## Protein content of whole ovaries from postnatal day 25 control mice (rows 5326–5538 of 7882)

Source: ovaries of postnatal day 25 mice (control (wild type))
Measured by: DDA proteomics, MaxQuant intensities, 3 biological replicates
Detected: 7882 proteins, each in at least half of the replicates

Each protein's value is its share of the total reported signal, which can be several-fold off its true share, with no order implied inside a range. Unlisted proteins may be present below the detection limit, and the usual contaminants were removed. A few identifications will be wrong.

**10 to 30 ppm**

| symbol | name |
| --- | --- |
| Aagab | Alpha- and gamma-adaptin-binding protein p34 |
| Acap2 | Arf-GAP with coiled-coil, ANK repeat and PH domain-containing protein 2 |
| Acsl5 | Long-chain-fatty-acid--CoA ligase 5 |
| Actr5 | Actin-related protein 5 |
| Adgrf5 | Adhesion G protein-coupled receptor F5 |
| Afg3l1 | Mitochondrial inner membrane m-AAA protease component AFG3L1 |
| Agpat2 | 1-acyl-sn-glycerol-3-phosphate acyltransferase beta |
| Agpat5 | 1-acyl-sn-glycerol-3-phosphate acyltransferase epsilon |
| Alas1 | 5-aminolevulinate synthase, non-specific, mitochondrial |
| Ambra1 | Activating molecule in BECN1-regulated autophagy protein 1 |
| Ankrd49 | Ankyrin repeat domain-containing protein 49 |
| Apobec3 | DNA dC->dU-editing enzyme APOBEC-3 |
| Arhgap27 | Rho GTPase-activating protein 27 |
| Arhgap42 | Rho GTPase-activating protein 42 |
| Arhgef28 | Rho guanine nucleotide exchange factor 28 |
| Arsk | Arylsulfatase K |
| Asap1 | Arf-GAP with SH3 domain, ANK repeat and PH domain-containing protein 1 |
| Atf6 | Cyclic AMP-dependent transcription factor ATF-6 alpha |
| Atp6ap2 | Renin receptor |
| Atrnl1 | Attractin-like protein 1 |
| Bche | Cholinesterase |
| Bet1 | BET1 homolog |
| Bloc1s5 | Biogenesis of lysosome-related organelles complex 1 subunit 5 |
| Borcs6 | BLOC-1-related complex subunit 6 |
| Brat1 | Integrator complex assembly factor BRAT1 |
| Brox | BRO1 domain-containing protein BROX |
| Bud13 | BUD13 homolog |
| C1galt1 | Glycoprotein-N-acetylgalactosamine 3-beta-galactosyltransferase 1 |
| C1galt1c1 | C1GALT1-specific chaperone 1 |
| C5 | Complement C5 |
| Caap1 | Caspase activity and apoptosis inhibitor 1 |
| Camsap1 | Calmodulin-regulated spectrin-associated protein 1 |
| Capn5 | Calpain-5 |
| Cav2 | Caveolin-2 |
| Ccdc141 | Coiled-coil domain-containing protein 141 |
| Ccdc88a | Girdin |
| Cd55 | Complement decay-accelerating factor, GPI-anchored |
| Cdca7l | Cell division cycle-associated 7-like protein |
| Cdk5rap2 | CDK5 regulatory subunit-associated protein 2 |
| Cds2 | Phosphatidate cytidylyltransferase 2 |
| Ces1d | Carboxylesterase 1D |
| Cfap418 | Cilia- and flagella-associated protein 418 |
| Chek1 | Serine/threonine-protein kinase Chk1 |
| Chmp6 | Charged multivesicular body protein 6 |
| Chtf18 | Chromosome transmission fidelity protein 18 homolog |
| Ciao3 | Cytosolic iron-sulfur assembly component 3 |
| Cip2a | Protein CIP2A |
| CK098_MOUSE | Uncharacterized protein C11orf98 homolog |
| Cmtm7 | CKLF-like MARVEL transmembrane domain-containing protein 7 |
| Col4a4 | Collagen alpha-4(IV) chain |
| Col5a2 | Collagen alpha-2(V) chain |
| Col6a5 | Collagen alpha-5(VI) chain |
| Commd6 | COMM domain-containing protein 6 |
| Cox15 | Heme A synthase COX15 |
| CS025_MOUSE | UPF0449 protein C19orf25 homolog |
| Cuedc2 | CUE domain-containing protein 2 |
| Cxxc5 | CXXC-type zinc finger protein 5 |
| Dda1 | DET1- and DDB1-associated protein 1 |
| Ddhd2 | Triacylglycerol hydrolase DDHD2 |
| Dennd2b | DENN domain-containing protein 2B |
| Dmac2l | ATP synthase subunit s, mitochondrial |
| Dnttip1 | Deoxynucleotidyltransferase terminal-interacting protein 1 |
| DSCC1 | Sister chromatid cohesion protein DCC1 |
| Dysf | Dysferlin |
| Ecsit | Evolutionarily conserved signaling intermediate in Toll pathway, mitochondrial |
| Ehbp1 | EH domain-binding protein 1 |
| Enpp5 | Ectonucleotide pyrophosphatase/phosphodiesterase family member 5 |
| Eogt | EGF domain-specific O-linked N-acetylglucosamine transferase |
| Erbb2 | Receptor tyrosine-protein kinase erbB-2 |
| Ercc6l | DNA excision repair protein ERCC-6-like |
| Exoc5 | Exocyst complex component 5 |
| Exoc6b | Exocyst complex component 6B |
| Extl3 | Exostosin-like 3 |
| Fads6 | Fatty acid desaturase 6 |
| Fam117b | Protein FAM117B |
| Fam32a | Protein FAM32A |
| Fam3a | Protein FAM3A |
| Fam89b | Leucine repeat adapter protein 25 |
| Fbxl15 | F-box/LRR-repeat protein 15 |
| Fignl1 | Fidgetin-like protein 1 |
| Fnbp1 | Formin-binding protein 1 |
| Frs2 | Fibroblast growth factor receptor substrate 2 |
| Gabpb1 | GA-binding protein subunit beta-1 |
| Gga3 | ADP-ribosylation factor-binding protein GGA3 |
| Gla | Alpha-galactosidase A |
| Gnl2 | Nucleolar GTP-binding protein 2 |
| Golga7 | Golgin subfamily A member 7 |
| Gosr1 | Golgi SNAP receptor complex member 1 |
| Gpam | Glycerol-3-phosphate acyltransferase 1, mitochondrial |
| Gpd1 | Glycerol-3-phosphate dehydrogenase [NAD(+)], cytoplasmic |
| Gtf2h5 | General transcription factor IIH subunit 5 |
| Haus5 | HAUS augmin-like complex subunit 5 |
| Hdac5 | Histone deacetylase 5 |
| Hdac8 | Histone deacetylase 8 |
| Heatr6 | HEAT repeat-containing protein 6 |
| Hectd3 | E3 ubiquitin-protein ligase HECTD3 |
| Hycc1 | Hyccin |
| Ing4 | Inhibitor of growth protein 4 |
| Irf2 | Interferon regulatory factor 2 |
| Isca1 | Iron-sulfur cluster assembly 1 homolog, mitochondrial |
| Itfg1 | T-cell immunomodulatory protein |
| Itm2c | Integral membrane protein 2C |
| Jam2 | Junctional adhesion molecule B |
| Kank4 | KN motif and ankyrin repeat domain-containing protein 4 |
| Kdelr3 | ER lumen protein-retaining receptor 3 |
| Kif21a | Kinesin-like protein KIF21A |
| Kmt2b | Histone-lysine N-methyltransferase 2B |
| Lin54 | Protein lin-54 homolog |
| Loxl1 | Lysyl oxidase homolog 1 |
| Lpcat2 | Lysophosphatidylcholine acyltransferase 2 |
| Lrba | Lipopolysaccharide-responsive and beige-like anchor protein |
| Mamld1 | Mastermind-like domain-containing protein 1 |
| Man1a1 | Mannosyl-oligosaccharide 1,2-alpha-mannosidase IA |
| Map2k7 | Dual specificity mitogen-activated protein kinase kinase 7 |
| Mapk7 | Mitogen-activated protein kinase 7 |
| Mark2 | Serine/threonine-protein kinase MARK2 |
| Med31 | Mediator of RNA polymerase II transcription subunit 31 |
| Mettl9 | Protein-L-histidine N-pros-methyltransferase |
| Mink1 | Misshapen-like kinase 1 |
| Mkrn2 | E3 ubiquitin-protein ligase makorin-2 |
| Mlf2 | Myeloid leukemia factor 2 |
| Mpdz | Multiple PDZ domain protein |
| Mras | Ras-related protein M-Ras |
| Mrpl3 | Large ribosomal subunit protein uL3m |
| Mrtfa | Myocardin-related transcription factor A |
| Mustn1 | Musculoskeletal embryonic nuclear protein 1 |
| Myo5a | Unconventional myosin-Va |
| N4bp1 | NEDD4-binding protein 1 |
| N4bp2l2 | NEDD4-binding protein 2-like 2 |
| Nars2 | Asparaginyl-tRNA synthetase |
| Nbr1 | Next to BRCA1 gene 1 protein |
| Nedd4l | E3 ubiquitin-protein ligase NEDD4-like |
| Nfrkb | Nuclear factor related to kappa-B-binding protein |
| Nlrp4b | NACHT, LRR and PYD domains-containing protein 4B |
| Nsd2 | Histone-lysine N-methyltransferase NSD2 |
| Nudt10 | Diphosphoinositol polyphosphate phosphohydrolase 3-alpha |
| Nufip1 | FMR1-interacting protein NUFIP1 |
| Olfml3 | Olfactomedin-like protein 3 |
| Orc2 | Origin recognition complex subunit 2 |
| Osbpl2 | Oxysterol-binding protein-related protein 2 |
| Pcid2 | PCI domain-containing protein 2 |
| Pdzd8 | PDZ domain-containing protein 8 |
| Phf20l1 | PHD finger protein 20-like protein 1 |
| Phykpl | 5-phosphohydroxy-L-lysine phospho-lyase |
| Pias2 | E3 SUMO-protein ligase PIAS2 |
| Pla2g6 | 85/88 kDa calcium-independent phospholipase A2 |
| Plpp1 | Phospholipid phosphatase 1 |
| Plxnc1 | Plexin-C1 |
| Prkab1 | 5'-AMP-activated protein kinase subunit beta-1 |
| Prkci | Protein kinase C iota type |
| Prkg1 | cGMP-dependent protein kinase 1 |
| Prmt6 | Protein arginine N-methyltransferase 6 |
| Prpf18 | Pre-mRNA-splicing factor 18 |
| Ptdss1 | Phosphatidylserine synthase 1 |
| Rab3il1 | Guanine nucleotide exchange factor for Rab-3A |
| Rabepk | Rab9 effector protein with kelch motifs |
| Rarres2 | Retinoic acid receptor responder protein 2 |
| Rbm15b | Putative RNA-binding protein 15B |
| Rint1 | RAD50-interacting protein 1 |
| Rnf25 | E3 ubiquitin-protein ligase RNF25 |
| Rnf31 | E3 ubiquitin-protein ligase RNF31 |
| Ror2 | Tyrosine-protein kinase transmembrane receptor ROR2 |
| Rxrb | Retinoic acid receptor RXR-beta |
| Scarf2 | Scavenger receptor class F member 2 |
| Scnm1 | Sodium channel modifier 1 |
| Sft2d3 | Vesicle transport protein SFT2C |
| Sgcb | Beta-sarcoglycan |
| Six5 | Homeobox protein SIX5 |
| Skic3 | Superkiller complex protein 3 |
| Slc1a5 | Neutral amino acid transporter B(0) |
| Slc2a1 | Solute carrier family 2, facilitated glucose transporter member 1 |
| Slc30a5 | Proton-coupled zinc antiporter SLC30A5 |
| Slc35a1 | CMP-sialic acid transporter |
| Slc4a2 | Anion exchange protein 2 |
| Slfn9 | Schlafen family member 9 |
| Smarcd3 | SWI/SNF-related matrix-associated actin-dependent regulator of chromatin subfamily D member 3 |
| Smoc2 | SPARC-related modular calcium-binding protein 2 |
| Smpd1 | Sphingomyelin phosphodiesterase |
| Sptlc1 | Serine palmitoyltransferase 1 |
| Stx16 | Syntaxin-16 |
| Taf12 | Transcription initiation factor TFIID subunit 12 |
| Tdp2 | Tyrosyl-DNA phosphodiesterase 2 |
| Tk1 | Thymidine kinase, cytosolic |
| Tmbim6 | Bax inhibitor 1 |
| Tmem47 | Transmembrane protein 47 |
| Tomm40l | Mitochondrial import receptor subunit TOM40B |
| Tor3a | Torsin-3A |
| Trappc2 | Trafficking protein particle complex subunit 2 |
| Trim21 | E3 ubiquitin-protein ligase TRIM21 |
| Trim3 | Tripartite motif-containing protein 3 |
| Ttc7b | Tetratricopeptide repeat protein 7B |
| Ttc9c | Tetratricopeptide repeat protein 9C |
| Tubgcp4 | Gamma-tubulin complex component 4 |
| Txndc11 | Thioredoxin domain-containing protein 11 |
| Ubac1 | Ubiquitin-associated domain-containing protein 1 |
| Ubn2 | Ubinuclein-2 |
| Ugt1a6 | UDP-glucuronosyltransferase 1A6 |
| Upp1 | Uridine phosphorylase 1 |
| Uri1 | Unconventional prefoldin RPB5 interactor |
| Vcam1 | Vascular cell adhesion protein 1 |
| Wwc2 | Protein WWC2 |
| Wwox | WW domain-containing oxidoreductase |
| Yeats4 | YEATS domain-containing protein 4 |
| Zbtb7a | Zinc finger and BTB domain-containing protein 7A |
| Zeb1 | Zinc finger E-box-binding homeobox 1 |
| Zfand1 | AN1-type zinc finger protein 1 |
| Zfand5 | AN1-type zinc finger protein 5 |
| Znf185 | Zinc finger protein 185 |
| Znf280c | Zinc finger protein 280C |
| Znf512 | Zinc finger protein 512 |
| Znf687 | Zinc finger protein 687 |
| Zswim8 | Zinc finger SWIM domain-containing protein 8 |
| Zzef1 | Zinc finger ZZ-type and EF-hand domain-containing protein 1 |